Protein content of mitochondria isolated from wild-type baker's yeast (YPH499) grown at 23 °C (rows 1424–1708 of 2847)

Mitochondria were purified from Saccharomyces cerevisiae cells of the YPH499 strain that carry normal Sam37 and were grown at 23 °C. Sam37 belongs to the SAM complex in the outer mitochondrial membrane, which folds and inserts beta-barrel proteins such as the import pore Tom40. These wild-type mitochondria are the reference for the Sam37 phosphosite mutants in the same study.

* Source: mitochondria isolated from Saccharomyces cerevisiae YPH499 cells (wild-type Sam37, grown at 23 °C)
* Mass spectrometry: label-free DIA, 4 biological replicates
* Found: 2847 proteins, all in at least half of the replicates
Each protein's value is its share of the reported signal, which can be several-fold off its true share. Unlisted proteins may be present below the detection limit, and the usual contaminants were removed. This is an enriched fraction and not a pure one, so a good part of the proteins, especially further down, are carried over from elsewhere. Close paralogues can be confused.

| rank | gene | protein | share (ppm) | known location |
| --- | --- | --- | --- | --- |
| 1424 | COX18 | Cytochrome c oxidase assembly protein COX18, mitochondrial | 30 | mitochondrion |
| 1425 | STE2 | Pheromone alpha factor receptor | 30 | cell membrane |
| 1426 | SAY1 | Steryl acetyl hydrolase 1 | 30 | endoplasmic reticulum |
| 1427 | FRE8 | Probable ferric reductase transmembrane component 8 | 30 | membrane |
| 1428 | NGR1 | Negative growth regulatory protein NGR1 | 30 |  |
| 1429 | EXO84 | Exocyst complex component EXO84 | 30 | cytoplasmic vesicle and secretory vesicle |
| 1430 | RPL9A/RPL9B | Large ribosomal subunit protein uL6A | 30 | cytoplasm |
| 1431 | TEF4 | Elongation factor 1-gamma 2 | 30 | cytoplasm |
| 1432 | ACS2 | Acetyl-coenzyme A synthetase 2 | 30 | cytoplasm and nucleus |
| 1433 | CHC1 | Clathrin heavy chain | 30 | cytoplasmic vesicle membrane and membrane |
| 1434 | ARC15 | Actin-related protein 2/3 complex subunit 5 | 29 | cytoplasm and cytoskeleton |
| 1435 | DNF1 | Phospholipid-transporting ATPase DNF1 | 29 | cell membrane and endosome membrane |
| 1436 | YNK1 | Nucleoside diphosphate kinase | 29 | cytoplasm and mitochondrion |
| 1437 | PUS2 | tRNA pseudouridine(27/28) synthase | 29 | mitochondrion |
| 1438 | RPG1 | Eukaryotic translation initiation factor 3 subunit A | 29 | cytoplasm |
| 1439 | DHH1 | ATP-dependent RNA helicase DHH1 | 29 | cytoplasm and p-body |
| 1440 | PYC1 | Pyruvate carboxylase 1 | 29 | cytoplasm |
| 1441 | YDR476C | Uncharacterized protein YDR476C | 29 | endoplasmic reticulum |
| 1442 | KRE5 | Killer toxin-resistance protein 5 | 29 | endoplasmic reticulum |
| 1443 | TDH2 | Glyceraldehyde-3-phosphate dehydrogenase 2 | 29 | cytoplasm |
| 1444 | SEC1 | Protein transport protein SEC1 | 29 |  |
| 1445 | CKA2 | Casein kinase II subunit alpha' | 29 |  |
| 1446 | SHS1 | Seventh homolog of septin 1 | 29 | membrane and bud neck |
| 1447 | BRX1 | Ribosome biogenesis protein BRX1 | 29 | nucleus and nucleolus |
| 1448 | SCS3 | Acyl-coenzyme A diphosphatase SCS3 | 29 | endoplasmic reticulum |
| 1449 | FOL3 | Dihydrofolate synthetase | 29 | cytoplasm |
| 1450 | HBN1 | Putative nitroreductase HBN1 | 29 | cytoplasm and nucleus |
| 1451 | SMF1 | Manganese transporter SMF1 | 28 | cell membrane |
| 1452 | NVJ1 | Nucleus-vacuole junction protein 1 | 28 | nucleus |
| 1453 | EAT1 | Ethanol acetyltransferase 1 | 28 | mitochondrion |
| 1454 | MNT3 | Alpha-1,3-mannosyltransferase MNT3 | 28 | Golgi |
| 1455 | RPL40A | Ubiquitin-ribosomal 60S subunit protein L40A fusion protein | 28 |  |
| 1456 | MCM7 | DNA replication licensing factor MCM7 | 28 | cytoplasm and nucleus |
| 1457 | ATG22 | Autophagy-related protein 22 | 28 | vacuole |
| 1458 | SDS22 | Protein phosphatase 1 regulatory subunit SDS22 | 28 | nucleus |
| 1459 | MSO1 | Protein MSO1 | 28 |  |
| 1460 | TMA7 | Translation machinery-associated protein 7 | 28 | cytoplasm and nucleus |
| 1461 | GEP5 | Genetic interactor of prohibitin 5, mitochondrial | 28 | mitochondrion |
| 1462 | SNC1 | Synaptobrevin homolog 1 | 28 | endomembrane system |
| 1463 | REB1 | DNA-binding protein REB1 | 28 | nucleus |
| 1464 | ARO10 | Transaminated amino acid decarboxylase | 28 | cytoplasm |
| 1465 | YHR097C | Uncharacterized protein YHR097C | 28 | cytoplasm and nucleus |
| 1466 | FAD1 | Flavin adenine dinucleotide synthase | 28 | cytoplasm |
| 1467 | PEX3 | Peroxisomal biogenesis factor 3 | 28 | peroxisome |
| 1468 | GET2 | Golgi to ER traffic protein 2 | 28 | endoplasmic reticulum and Golgi |
| 1469 | APD1 | Actin patches distal protein 1 | 28 | cytoplasm and nucleus |
| 1470 | ATG39 | Autophagy-related protein 39 | 28 | endoplasmic reticulum and preautophagosomal structure membrane |
| 1471 | MCD4 | GPI ethanolamine phosphate transferase 1 | 28 | endoplasmic reticulum and Golgi |
| 1472 | TAF12 | SAGA complex/transcription factor TFIID complex subunit TAF12 | 28 | nucleus |
| 1473 | KKQ8 | Probable serine/threonine-protein kinase KKQ8 | 28 | cytoplasm |
| 1474 | INO80 | Chromatin-remodeling ATPase INO80 | 28 | nucleus |
| 1475 | ALG6 | Dolichyl pyrophosphate Man9GlcNAc2 alpha-1,3-glucosyltransferase | 28 | endoplasmic reticulum |
| 1476 | PRE5 | Proteasome subunit alpha type-6 | 28 | cytoplasm and nucleus |
| 1477 | PHM7 | Phosphate metabolism protein 7 | 28 | cell membrane |
| 1478 | SPC2 | Signal peptidase complex subunit 2 | 28 | endoplasmic reticulum |
| 1479 | TGL2 | Triacylglycerol lipase 2 | 28 | mitochondrion |
| 1480 | YKL133C | Protein MRG3-like | 28 | membrane |
| 1481 | NUP145 | Nucleoporin NUP145 | 28 | nucleus and nuclear pore complex |
| 1482 | TIF6 | Eukaryotic translation initiation factor 6 | 28 | cytoplasm and nucleus |
| 1483 | MRX4 | MIOREX complex component 4 | 28 | mitochondrion |
| 1484 | MDM12 | Mitochondrial distribution and morphology protein 12 | 28 | mitochondrion and endoplasmic reticulum |
| 1485 | KRS1 | Lysine--tRNA ligase, cytoplasmic | 28 | cytoplasm |
| 1486 | DFR1 | Dihydrofolate reductase | 28 |  |
| 1487 | RPT5 | 26S proteasome regulatory subunit 6A | 28 | cytoplasm and nucleus |
| 1488 | UGA2 | Succinate-semialdehyde dehydrogenase [NADP(+)] | 28 | cytoplasm |
| 1489 | PET309 | Mitochondrial COX1 translation regulator PET309 | 28 | mitochondrion |
| 1490 | IMD3 | Inosine-5'-monophosphate dehydrogenase 3 | 28 | cytoplasm |
| 1491 | YFR045W | Uncharacterized mitochondrial carrier YFR045W | 28 | mitochondrion |
| 1492 | YBL029C-A | UPF0768 protein YBL029C-A | 28 | cell membrane |
| 1493 | ARO1 | Pentafunctional AROM polypeptide | 28 | cytoplasm |
| 1494 | TRA1 | SAGA complex/NuA4 acetyltransferase complex subunit TRA1 | 28 | nucleus |
| 1495 | RPL21B | Large ribosomal subunit protein eL21B | 28 | cytoplasm |
| 1496 | INA17 | Inner membrane assembly complex subunit 17 | 27 | mitochondrion |
| 1497 | MON2 | Protein MON2 | 27 | Golgi |
| 1498 | URA2 | Multifunctional protein URA2 | 27 | cytoplasm |
| 1499 | STB3 | Protein STB3 | 27 | cytoplasm |
| 1500 | YOR020W-A | Uncharacterized protein YOR020W-A | 27 | mitochondrion |
| 1501 | ENV7 | Serine/threonine-protein kinase ENV7 | 27 | vacuole |
| 1502 | LAC1 | Ceramide synthase LAC1 | 27 | endoplasmic reticulum |
| 1503 | FBP1 | Fructose-1,6-bisphosphatase | 27 |  |
| 1504 | YBL055C | Deoxyribonuclease Tat-D | 27 | cytoplasm |
| 1505 | ART10 | Arrestin-related trafficking adapter 10 | 27 | cytoplasm |
| 1506 | HMX1 | Heme-binding protein HMX1 | 27 | endoplasmic reticulum |
| 1507 | SEN34 | tRNA-splicing endonuclease subunit SEN34 | 27 | nucleus and endomembrane system |
| 1508 | EMI2 | Putative glucokinase-2 | 27 | cytoplasm |
| 1509 | THS1 | Threonine--tRNA ligase, cytoplasmic | 27 | cytoplasm |
| 1510 | NUR1 | Nuclear rim protein 1 | 27 | nucleus |
| 1511 | ADE3 | C-1-tetrahydrofolate synthase, cytoplasmic | 27 | cytoplasm and nucleus |
| 1512 | OST6 | Dolichyl-diphosphooligosaccharide--protein glycosyltransferase subunit OST6 | 27 | endoplasmic reticulum |
| 1513 | HAS1 | ATP-dependent RNA helicase HAS1 | 27 | nucleus and nucleolus |
| 1514 | YNL134C | Uncharacterized protein YNL134C | 27 |  |
| 1515 | ZWF1 | Glucose-6-phosphate 1-dehydrogenase | 27 |  |
| 1516 | SCT1 | Glycerol-3-phosphate O-acyltransferase 1 | 27 | endoplasmic reticulum |
| 1517 | ARB1 | ABC transporter ATP-binding protein ARB1 | 27 | cytoplasm and nucleus |
| 1518 | TRZ1 | Ribonuclease Z | 27 | cytoplasm and nucleus |
| 1519 | KRE9 | Cell wall synthesis protein KRE9 | 27 | secreted and cell wall |
| 1520 | EGD1 | Nascent polypeptide-associated complex subunit beta-1 | 27 | cytoplasm and nucleus |
| 1521 | GUA1 | GMP synthase [glutamine-hydrolyzing] | 26 | cytoplasm and cytosol |
| 1522 | MCM4 | DNA replication licensing factor MCM4 | 26 | nucleus |
| 1523 | ECM3 | Protein ECM3 | 26 | endoplasmic reticulum |
| 1524 | KTR4 | Probable mannosyltransferase KTR4 | 26 | membrane |
| 1525 | GOS1 | Golgi SNAP receptor complex member 1 | 26 | Golgi |
| 1526 | HLJ1 | Protein HLJ1 | 26 |  |
| 1527 | WHI2 | Growth regulation protein | 26 |  |
| 1528 | BEM2 | GTPase-activating protein BEM2/IPL2 | 26 |  |
| 1529 | PUP3 | Proteasome subunit beta type-3 | 26 | cytoplasm and nucleus |
| 1530 | PET20 | Protein PET20, mitochondrial | 26 | mitochondrion |
| 1531 | FLC3 | Putative flavin carrier protein 3 | 26 | endoplasmic reticulum |
| 1532 | RPA49 | DNA-directed RNA polymerase I subunit RPA49 | 26 | nucleus and nucleolus |
| 1533 | CAB5 | Dephospho-CoA kinase CAB5 | 26 | endoplasmic reticulum and mitochondrion |
| 1534 | AIP1 | Actin-interacting protein 1 | 26 | cytoplasm and cytoskeleton |
| 1535 | YHR138C | Uncharacterized protein YHR138C | 26 |  |
| 1536 | SSE2 | Heat shock protein homolog SSE2 | 26 |  |
| 1537 | PMT3 | Dolichyl-phosphate-mannose--protein mannosyltransferase 3 | 26 | endoplasmic reticulum |
| 1538 | ASI1 | ERAD-associated E3 ubiquitin-protein ligase ASI1 | 26 | nucleus |
| 1539 | LAM5 | Membrane-anchored lipid-binding protein LAM5 | 26 | endoplasmic reticulum |
| 1540 | SKN1 | Beta-glucan synthesis-associated protein SKN1 | 25 | membrane |
| 1541 | TIP20 | Protein transport protein TIP20 | 25 | endoplasmic reticulum |
| 1542 | SEC22 | Protein transport protein SEC22 | 25 | membrane and endoplasmic reticulum |
| 1543 | FMP42 | Protein FMP42 | 25 | vacuole |
| 1544 | AST2 | Protein AST2 | 25 |  |
| 1545 | LAM1 | Membrane-anchored lipid-binding protein LAM1 | 25 | mitochondrion and endoplasmic reticulum |
| 1546 | CYS3 | Cystathionine gamma-lyase | 25 | cytoplasm |
| 1547 | UBP16 | Ubiquitin carboxyl-terminal hydrolase 16 | 25 |  |
| 1548 | SEN1 | Helicase SEN1 | 25 | nucleus |
| 1549 | QDR2 | Quinidine resistance protein 2 | 25 | cell membrane |
| 1550 | PPH3 | Serine/threonine-protein phosphatase 4 catalytic subunit | 25 | cytoplasm and nucleus |
| 1551 | RNY1 | Ribonuclease T2-like | 25 | vacuole and cytoplasm |
| 1552 | ABF1 | ARS-binding factor 1 | 25 | nucleus |
| 1553 | MLS1 | Malate synthase 1 | 25 | peroxisome |
| 1554 | YUR1 | Probable mannosyltransferase YUR1 | 25 | Golgi |
| 1555 | UTP23 | rRNA-processing protein UTP23 | 25 | mitochondrion and nucleus |
| 1556 | POL30 | Proliferating cell nuclear antigen | 25 | nucleus |
| 1557 | PRE3 | Proteasome subunit beta type-1 | 25 | cytoplasm and nucleus |
| 1558 | AVT3 | Vacuolar amino acid transporter 3 | 25 | vacuole |
| 1559 | MEU1 | S-methyl-5'-thioadenosine phosphorylase | 25 | cytoplasm and nucleus |
| 1560 | SEC20 | Protein transport protein SEC20 | 25 | endoplasmic reticulum |
| 1561 | GPI17 | GPI transamidase component GPI17 | 25 | endoplasmic reticulum |
| 1562 | VMA5 | V-type proton ATPase subunit C | 25 | vacuole |
| 1563 | ADE57 | Bifunctional purine biosynthetic protein ADE5,7 | 25 | cytoplasm |
| 1564 | FLC1 | Flavin carrier protein 1 | 25 | endoplasmic reticulum |
| 1565 | CCT6 | T-complex protein 1 subunit zeta | 25 | cytoplasm |
| 1566 | ERV2 | FAD-linked sulfhydryl oxidase ERV2 | 25 | endoplasmic reticulum |
| 1567 | STI1 | Heat shock protein STI1 | 25 | cytoplasm |
| 1568 | YMR196W | Uncharacterized protein YMR196W | 25 |  |
| 1569 | VMA22 | Vacuolar ATPase assembly protein VMA22 | 24 |  |
| 1570 | NOP58 | Nucleolar protein 58 | 24 | nucleus and nucleolus |
| 1571 | NIP7 | 60S ribosome subunit biogenesis protein NIP7 | 24 | cytoplasm and nucleus |
| 1572 | VAM6 | Vacuolar morphogenesis protein 6 | 24 | vacuole |
| 1573 | URA7 | CTP synthase 1 | 24 |  |
| 1574 | USE1 | Protein transport protein USE1 | 24 | endoplasmic reticulum |
| 1575 | NOP10 | H/ACA ribonucleoprotein complex subunit NOP10 | 24 | nucleus and nucleolus |
| 1576 | PMI40 | Mannose-6-phosphate isomerase | 24 | cytoplasm |
| 1577 | NUP188 | Nucleoporin NUP188 | 24 | nucleus and nuclear pore complex |
| 1578 | SUE1 | Protein SUE1, mitochondrial | 24 | mitochondrion |
| 1579 | INP1 | Inheritance of peroxisomes protein 1 | 24 | peroxisome |
| 1580 | NHP6A | Non-histone chromosomal protein 6A | 24 | nucleus and chromosome |
| 1581 | RFT1 | Man(5)GlcNAc(2)-PP-dolichol translocation protein RFT1 | 24 | endoplasmic reticulum |
| 1582 | ARO9 | Aromatic amino acid aminotransferase 2 | 24 | cytoplasm |
| 1583 | PUP2 | Proteasome subunit alpha type-5 | 24 | cytoplasm and nucleus |
| 1584 | DBP8 | ATP-dependent RNA helicase DBP8 | 24 | nucleus and nucleolus |
| 1585 | YGL108C | Uncharacterized protein YGL108C | 24 | cytoplasm and cytosol |
| 1586 | GLE1 | mRNA export factor GLE1 | 24 | nucleus and nuclear pore complex |
| 1587 | MCK1 | Protein kinase MCK1 | 24 |  |
| 1588 | NTH1 | Cytosolic neutral trehalase | 24 | cytoplasm |
| 1589 | NMD3 | 60S ribosomal export protein NMD3 | 24 | cytoplasm and nucleus |
| 1590 | TPD3 | Protein phosphatase PP2A regulatory subunit A | 24 |  |
| 1591 | APP1 | Phosphatidate phosphatase APP1 | 24 | cytoplasm and cytoskeleton |
| 1592 | SUV3 | ATP-dependent RNA helicase SUV3, mitochondrial | 24 | mitochondrion |
| 1593 | SUN4 | Probable secreted beta-glucosidase SUN4 | 24 | secreted and cell wall |
| 1594 | YOL114C | Putative uncharacterized protein YOL114C | 24 |  |
| 1595 | ZUO1 | Zuotin | 24 | cytoplasm |
| 1596 | SRP54 | Signal recognition particle subunit SRP54 | 24 | cytoplasm and endoplasmic reticulum |
| 1597 | SAC6 | Fimbrin | 24 |  |
| 1598 | VMA13 | V-type proton ATPase subunit H | 23 | vacuole |
| 1599 | RIA1 | Ribosome assembly protein 1 | 23 | cytoplasm |
| 1600 | PLB1 | Lysophospholipase 1 | 23 | cell membrane |
| 1601 | RMD1 | Sporulation protein RMD1 | 23 | cytoplasm |
| 1602 | KAP95 | Importin subunit beta-1 | 23 | cytoplasm and nucleus |
| 1603 | YKR018C | IML2-like protein YKR018C | 23 | cytoplasm and nucleus |
| 1604 | SRO7 | Lethal(2) giant larvae protein homolog SRO7 | 23 | cytoplasm and cell membrane |
| 1605 | PKC1 | Protein kinase C-like 1 | 23 |  |
| 1606 | TBF1 | Protein TBF1 | 23 | nucleus and chromosome |
| 1607 | CCT2 | T-complex protein 1 subunit beta | 23 | cytoplasm |
| 1608 | SPT8 | SAGA complex subunit SPT8 | 23 | nucleus |
| 1609 | YJL055W | LOG family protein YJL055W | 23 |  |
| 1610 | RPL7B | Large ribosomal subunit protein uL30B | 23 | cytoplasm |
| 1611 | ARO2 | Chorismate synthase ARO2 | 23 |  |
| 1612 | TRK1 | High-affinity potassium transport protein | 23 | membrane |
| 1613 | GIS2 | Zinc finger protein GIS2 | 23 | cytoplasm |
| 1614 | ADO1 | Adenosine kinase | 23 |  |
| 1615 | WTM1 | Transcriptional modulator WTM1 | 23 | cytoplasm and nucleus |
| 1616 | RKI1 | Ribose-5-phosphate isomerase | 23 |  |
| 1617 | PFK1 | ATP-dependent 6-phosphofructokinase subunit alpha | 23 | cytoplasm and mitochondrion |
| 1618 | STE18 | Guanine nucleotide-binding protein subunit gamma | 23 | membrane |
| 1619 | PEP5 | E3 ubiquitin-protein ligase PEP5 | 23 | vacuole |
| 1620 | VPS62 | Vacuolar protein sorting-associated protein 62 | 23 | membrane |
| 1621 | ERV29 | ER-derived vesicles protein ERV29 | 23 | endoplasmic reticulum |
| 1622 | LCL3 | Probable endonuclease LCL3 | 22 | mitochondrion and membrane |
| 1623 | SEC24 | Protein transport protein SEC24 | 22 | cytoplasm and cytoplasmic vesicle |
| 1624 | JEM1 | DnaJ-like chaperone JEM1 | 22 | endoplasmic reticulum and nucleus |
| 1625 | VPS24 | Vacuolar protein-sorting-associated protein 24 | 22 | endosome membrane and endomembrane system |
| 1626 | RPL29 | Large ribosomal subunit protein eL29 | 22 | cytoplasm |
| 1627 | PUF4 | Pumilio homology domain family member 4 | 22 |  |
| 1628 | SPC72 | Gamma tubulin complex adapter SPC72 | 22 | cytoplasm and cytoskeleton |
| 1629 | SEC9 | Protein transport protein SEC9 | 22 |  |
| 1630 | PRP43 | Pre-mRNA-splicing factor ATP-dependent RNA helicase PRP43 | 22 | nucleus |
| 1631 | CCT3 | T-complex protein 1 subunit gamma | 22 | cytoplasm |
| 1632 | BUD2 | Inhibitory regulator protein BUD2/CLA2 | 22 |  |
| 1633 | TAF1 | Transcription initiation factor TFIID subunit 1 | 22 | nucleus |
| 1634 | RNR2 | Ribonucleoside-diphosphate reductase small chain 1 | 22 | nucleus |
| 1635 | AEP1 | ATPase expression protein 1, mitochondrial | 22 | mitochondrion |
| 1636 | VNX1 | Low affinity vacuolar monovalent cation/H(+) antiporter | 22 | vacuole |
| 1637 | PAN1 | Actin cytoskeleton-regulatory complex protein PAN1 | 22 | cell membrane and endosome membrane |
| 1638 | SEC3 | Exocyst complex component SEC3 | 22 |  |
| 1639 | GPP1 | Glycerol-1-phosphate phosphohydrolase 1 | 22 | cytoplasm and nucleus |
| 1640 | ESC1 | Silent chromatin protein ESC1 | 22 | nucleus |
| 1641 | EXP1 | ER export of PMA1 protein 1 | 22 | endoplasmic reticulum and cytoplasmic vesicle |
| 1642 | MPS3 | Spindle pole body assembly component MPS3 | 22 | nucleus and cytoplasm |
| 1643 | THR4 | Threonine synthase | 22 |  |
| 1644 | RIB3 | 3,4-dihydroxy-2-butanone 4-phosphate synthase | 22 | cytoplasm and nucleus |
| 1645 | YPC1 | Alkaline ceramidase YPC1 | 22 | endoplasmic reticulum |
| 1646 | DDR48 | Stress protein DDR48 | 22 |  |
| 1647 | FTH1 | Iron transporter FTH1 | 22 | vacuole |
| 1648 | YNL058C | Vacuolar membrane protein YNL058C | 22 | vacuole |
| 1649 | GCY1 | Glycerol 2-dehydrogenase (NADP(+)) | 22 | cytoplasm |
| 1650 | PEX17 | Peroxisomal membrane protein PEX17 | 22 | peroxisome |
| 1651 | YVC1 | Calcium channel YVC1 | 22 | vacuole |
| 1652 | PPZ2 | Serine/threonine-protein phosphatase PP-Z2 | 22 |  |
| 1653 | ALG11 | GDP-Man:Man(3)GlcNAc(2)-PP-Dol alpha-1,2-mannosyltransferase | 22 | endoplasmic reticulum |
| 1654 | CDC11 | Cell division control protein 11 | 22 | membrane and bud neck |
| 1655 | UBC7 | Ubiquitin-conjugating enzyme E2 7 | 21 | endoplasmic reticulum |
| 1656 | PEX32 | Peroxisomal membrane protein PEX32 | 21 | peroxisome |
| 1657 | ITR1 | Myo-inositol transporter 1 | 21 | cell membrane |
| 1658 | CNE1 | Calnexin homolog | 21 | endoplasmic reticulum |
| 1659 | TOR1 | Serine/threonine-protein kinase TOR1 | 21 | cell membrane and vacuole |
| 1660 | GYP8 | GTPase-activating protein GYP8 | 21 |  |
| 1661 | LCB4 | Sphingoid long chain base kinase 4 | 21 | cell membrane and endoplasmic reticulum |
| 1662 | RPL14A | Large ribosomal subunit protein eL14A | 21 | cytoplasm |
| 1663 | YGL114W | Putative oligopeptide transporter YGL114W | 21 | membrane |
| 1664 | NHA1 | Na(+)/H(+) antiporter | 21 | cell membrane |
| 1665 | LYS9 | Saccharopine dehydrogenase [NADP(+), L-glutamate-forming] | 21 |  |
| 1666 | RAP1 | DNA-binding protein RAP1 | 21 | nucleus and chromosome |
| 1667 | IES6 | Chromatin-remodeling complex subunit IES6 | 21 | nucleus |
| 1668 | DSC3 | DSC E3 ubiquitin ligase complex subunit 3 | 21 | endoplasmic reticulum |
| 1669 | BMS1 | Ribosome biogenesis protein BMS1 | 21 | cytoplasm and nucleus |
| 1670 | ERG29 | Ergosterol biosynthesis protein 29 | 21 | endoplasmic reticulum |
| 1671 | ATG15 | Putative lipase ATG15 | 21 | endosome and multivesicular body membrane |
| 1672 | NUS1 | Dehydrodolichyl diphosphate synthase complex subunit NUS1 | 21 | endoplasmic reticulum and lipid droplet |
| 1673 | YNR034W-A | Uncharacterized protein YNR034W-A | 21 | cytoplasm |
| 1674 | MDY2 | Ubiquitin-like protein MDY2 | 21 | cytoplasm and cytosol |
| 1675 | DIE2 | Dol-P-Glc:Glc(2)Man(9)GlcNAc(2)-PP-Dol alpha-1,2-glucosyltransferase | 21 | endoplasmic reticulum |
| 1676 | RIB4 | 6,7-dimethyl-8-ribityllumazine synthase | 21 | mitochondrion |
| 1677 | ECM4 | Glutathione S-transferase omega-like 2 | 21 | cytoplasm |
| 1678 | NTF2 | Nuclear transport factor 2 | 21 | cytoplasm |
| 1679 | RLP24 | Ribosome biogenesis protein RLP24 | 21 | cytoplasm and nucleus |
| 1680 | PFA4 | Palmitoyltransferase PFA4 | 21 | endoplasmic reticulum |
| 1681 | MDM34 | Mitochondrial distribution and morphology protein 34 | 21 | mitochondrion |
| 1682 | ADE16 | Bifunctional purine biosynthesis protein ADE16 | 21 | cytoplasm and cytosol |
| 1683 | PRO3 | Pyrroline-5-carboxylate reductase | 21 |  |
| 1684 | RPO21 | DNA-directed RNA polymerase II subunit RPB1 | 21 | nucleus |
| 1685 | PDR16 | Phosphatidylinositol transfer protein PDR16 | 21 | lipid droplet and microsome membrane |
| 1686 | NOP13 | Nucleolar protein 13 | 21 | nucleus and nucleolus |
| 1687 | PAT1 | Deadenylation-dependent mRNA-decapping factor PAT1 | 21 | cytoplasm and nucleus |
| 1688 | CHS1 | Chitin synthase 1 | 21 | cell membrane |
| 1689 | MAK21 | Ribosome biogenesis protein MAK21 | 21 | nucleus and nucleolus |
| 1690 | VAM7 | Vacuolar morphogenesis protein 7 | 21 | vacuole |
| 1691 | CAT8 | Regulatory protein CAT8 | 21 | nucleus |
| 1692 | ARP9 | Actin-like protein ARP9 | 21 | nucleus |
| 1693 | NUP53 | Nucleoporin NUP53 | 21 | nucleus and nuclear pore complex |
| 1694 | RSC4 | Chromatin structure-remodeling complex subunit RSC4 | 21 | nucleus |
| 1695 | SHH4 | Mitochondrial inner membrane protein SHH4 | 21 | mitochondrion |
| 1696 | SED4 | Putative guanine nucleotide-exchange factor SED4 | 20 | endoplasmic reticulum and Golgi |
| 1697 | CDC60 | Leucine--tRNA ligase, cytoplasmic | 20 | cytoplasm |
| 1698 | CPR2 | Peptidyl-prolyl cis-trans isomerase B | 20 | secreted |
| 1699 | YBL086C | Uncharacterized protein YBL086C | 20 |  |
| 1700 | SPT15 | TATA-box-binding protein | 20 | nucleus |
| 1701 | BRR6 | Nucleus export protein BRR6 | 20 | nucleus |
| 1702 | PET8 | Putative mitochondrial carrier protein PET8 | 20 | mitochondrion |
| 1703 | SKP1 | Suppressor of kinetochore protein 1 | 20 | cytoplasm and nucleus |
| 1704 | ILS1 | Isoleucine--tRNA ligase, cytoplasmic | 20 | cytoplasm |
| 1705 | CBS1 | Cytochrome b translational activator protein CBS1, mitochondrial | 20 | mitochondrion |
| 1706 | RRP5 | rRNA biogenesis protein RRP5 | 20 | nucleus and nucleolus |
| 1707 | SKG3 | Protein SKG3 | 20 | cytoplasm and bud neck |
| 1708 | ASG1 | Activator of stress genes 1 | 20 | nucleus |